== LOC100819124, Ribosomal protein, Glycine max ==

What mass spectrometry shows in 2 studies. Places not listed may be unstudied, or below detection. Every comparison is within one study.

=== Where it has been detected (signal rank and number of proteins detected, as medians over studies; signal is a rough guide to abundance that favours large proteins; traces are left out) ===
  leaf (Glycine max with Tetranychus urticae)	rank 320 of 840 (1 study)
  tofu	rank 900 of 1300 (1 study)

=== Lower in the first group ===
  Tetranychus urticae infestation (21 days) vs not infested — leaves of soybean plants (Glycine max) — 2.3x (n=3)